## Negative-ion lipid species detected in the canine hemangiosarcoma cell line Cindy-HSA

Cindy-HSA is a canine hemangiosarcoma line from an established veterinary tumour cell line panel, grown in RPMI 1640 with fetal bovine serum. Its lipids were extracted with methyl-tert-butyl ether and profiled by reversed-phase LC-MS in negative ion mode, which favours acidic and zwitterionic phospholipids and free fatty acids. The work was done to relate each line's lipid make-up, especially its polyunsaturated fatty acid content, to its sensitivity to ferroptosis, an iron-dependent cell death driven by lipid peroxidation.

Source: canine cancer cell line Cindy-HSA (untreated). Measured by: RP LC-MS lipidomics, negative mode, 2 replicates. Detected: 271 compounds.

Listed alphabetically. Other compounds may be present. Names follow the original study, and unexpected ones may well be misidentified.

- Arachidonic acid
- CL 16:1_16:1_16:1_18:1 (tentative)
- CL 16:1_16:1_18:1_18:1
- CL 16:1_16:1_18:1_18:2
- CL 16:1_16:1_18:1_20:4 (tentative)
- CL 16:1_18:1_18:1_18:1
- CL 16:1_18:1_18:1_18:2
- CL 16:1_18:1_18:2_18:2
- CL 18:1_18:1_18:1_18:1
- CL 18:1_18:1_18:1_18:2
- CL 18:1_18:1_18:2_18:2
- CL 18:1_18:2_18:2_18:2
- DHA
- EPA
- FA 16:1
- FA 18:1
- FA 18:2
- FA 20:2
- FA 22:4
- LPC 16:0
- LPC 16:1
- LPC 18:0
- LPC 18:1
- LPE 16:0
- LPE 16:1
- LPE 18:0
- LPE 18:1
- LPE 20:2
- LPE 20:4
- LPE 22:4
- LPE 22:5
- LPE O-18:1
- LPE P-16:0
- LPE P-20:0
- LPG 18:1
- LPG 22:6
- LPI 18:0
- LPI 20:4
- Palmitic acid
- PC 14:0_16:0
- PC 14:0_16:1
- PC 14:1_16:1
- PC 14:1_20:4
- PC 15:0_16:0
- PC 15:0_16:1
- PC 15:1_16:1
- PC 15:1_18:2
- PC 16:0_16:0
- PC 16:0_16:1
- PC 16:0_17:1
- PC 16:0_18:0
- PC 16:0_18:1
- PC 16:0_18:3
- PC 16:0_20:0
- PC 16:0_20:3
- PC 16:0_20:4
- PC 16:0_20:5
- PC 16:0_22:1
- PC 16:0_22:6
- PC 16:0_24:1
- PC 16:1_16:1
- PC 16:1_17:1
- PC 16:1_18:1
- PC 16:1_18:2
- PC 16:1_18:3
- PC 16:1_20:4
- PC 16:1_20:5
- PC 16:1_22:6
- PC 17:0_18:0
- PC 17:1_18:1
- PC 17:1_20:2
- PC 17:1_20:4
- PC 18:0_18:1
- PC 18:0_18:3
- PC 18:0_18:4
- PC 18:0_20:4
- PC 18:0_20:5
- PC 18:0_22:3
- PC 18:0_22:4
- PC 18:0_22:5
- PC 18:0_22:6
- PC 18:1_18:1
- PC 18:1_18:2
- PC 18:1_19:0
- PC 18:1_19:1
- PC 18:1_20:1
- PC 18:1_20:2
- PC 18:1_20:4
- PC 18:1_20:5
- PC 18:1_22:1
- PC 18:1_22:2
- PC 18:1_22:4
- PC 18:1_22:5
- PC 18:1_22:6
- PC 18:1_24:1
- PC 18:1_24:2
- PC 19:0_20:2
- PC 20:1_20:3
- PC 20:3_20:4
- PC O-16:0/14:0
- PC O-16:0/16:0
- PC O-16:0/16:1
- PC O-16:0/20:4
- PC O-16:0/22:1
- PC O-16:1/18:1
- PC O-18:0/16:0
- PC O-18:0/18:1
- PC O-18:0/20:4
- PC O-18:0/22:1
- PC O-18:0/22:4
- PC O-18:1/16:0
- PC O-18:1/16:1
- PC O-18:1/20:4
- PC O-20:0/16:0
- PC P-16:0/20:4
- PC P-16:1/18:1
- PC P-16:1/20:4
- PC P-16:1/22:4
- PC P-18:1/20:4
- PE 14:0_16:0
- PE 14:0_16:1
- PE 14:0_20:4
- PE 16:0/16:0
- PE 16:0_16:1
- PE 16:0_17:1
- PE 16:0_18:0
- PE 16:0_18:1
- PE 16:0_18:3
- PE 16:0_20:3
- PE 16:0_20:4
- PE 16:0_20:5
- PE 16:0_22:6
- PE 16:1_16:1
- PE 16:1_17:1
- PE 16:1_18:1
- PE 16:1_18:2
- PE 16:1_20:3
- PE 16:1_20:4
- PE 16:1_22:5
- PE 16:1_22:6
- PE 17:0_18:0
- PE 17:0_20:3
- PE 17:0_20:4
- PE 17:1_18:1
- PE 18:0_18:1
- PE 18:0_18:2
- PE 18:0_20:1
- PE 18:0_20:2
- PE 18:0_20:4
- PE 18:0_20:5
- PE 18:0_22:4
- PE 18:0_22:5
- PE 18:0_22:6
- PE 18:0_24:4
- PE 18:1/18:1
- PE 18:1_18:2
- PE 18:1_19:0
- PE 18:1_20:1
- PE 18:1_20:2
- PE 18:1_20:4
- PE 18:1_20:5
- PE 18:1_22:0
- PE 18:1_22:1
- PE 18:1_22:6
- PE 18:2_24:1
- PE 19:0_20:2
- PE 20:0_20:4
- PE O-16:0/18:1
- PE O-16:0/20:2
- PE O-16:1/16:1
- PE O-16:1/18:1
- PE O-18:0/16:0
- PE O-18:0/20:2
- PE O-18:0/20:3
- PE O-18:0/22:2
- PE O-18:1/18:1
- PE O-18:1/20:1
- PE O-18:1/20:2
- PE O-18:1/22:1
- PE O-18:1/22:2
- PE O-18:1/22:4
- PE O-20:1/22:4
- PE O-22:1/20:4
- PE P-16:0/17:1
- PE P-16:0/18:3
- PE P-16:0/20:4
- PE P-16:0/20:5
- PE P-16:0/22:4
- PE P-16:1/20:4
- PE P-18:0/17:1
- PE P-18:0/19:1
- PE P-18:0/20:4
- PE P-18:0/20:5
- PE P-18:0/22:5
- PE P-18:1/16:1
- PE P-18:1/18:1
- PE P-18:1/18:2
- PE P-18:1/20:2
- PE P-18:1/20:4
- PE P-18:1/20:5
- PE P-18:1/22:2
- PE P-18:1/22:4
- PE P-18:1/22:5
- PE P-18:1/22:6
- PE P-20:0/20:4
- PE P-20:0/22:6
- PE P-20:1/22:1
- PE P-20:1/22:2
- PE P-20:1/22:5
- PE P-22:1/20:4
- PG 14:0_18:1
- PG 16:0/16:0
- PG 16:0_22:6
- PG 16:1_22:6
- PG 18:1/18:1
- PG 18:1_18:2
- PG 18:1_22:5
- PG 18:2_22:6
- PG 22:6_22:6
- PI 14:1_18:0
- PI 16:0_18:1
- PI 16:0_20:4
- PI 16:0_22:6
- PI 16:0_24:4
- PI 16:1_18:1
- PI 16:1_20:4
- PI 17:0_20:4
- PI 18:0_18:1
- PI 18:0_18:2
- PI 18:0_20:4
- PI 18:0_22:4
- PI 18:0_22:6
- PI 18:1_18:1
- PI 18:1_20:2
- PI 18:1_20:3
- PI 18:1_20:4
- PI 18:1_20:5
- PI 18:1_22:5
- PI 18:1_22:6
- PI O-18:1_20:4
- PS 16:0_18:0
- PS 16:0_20:3
- PS 16:1_18:1
- PS 16:1_19:1
- PS 17:1_18:0
- PS 18:0_18:1
- PS 18:0_20:1
- PS 18:0_20:2
- PS 18:0_20:3
- PS 18:0_22:4
- PS 18:0_24:6
- PS 18:1_18:1
- PS 18:1_18:2
- PS 18:1_18:4
- PS 18:1_19:1
- PS 18:1_20:4
- PS 18:1_22:1
- PS 18:2_20:3
- PS 19:1_20:4 (tentative)
- PS 20:3_20:3
- PS 20:3_20:4
- PS 20:3_22:5
- PS 20:3_22:6
- PS O-16:1_20:4
- PS O-18:1_16:1
- PS O-18:1_18:1
- PS O-18:1_20:4
- PS P-18:1_16:1
- PS P-18:1_18:1
- PS P-18:1_20:4
- Stearic acid

Phosphatidylcholines and phosphatidylethanolamines make up most of the identified species, including many plasmalogen (P-) and other ether-linked forms. Free arachidonic acid, DHA and EPA are detected alongside mitochondrial cardiolipins. Two cardiolipins and one phosphatidylserine are marked as tentative identifications.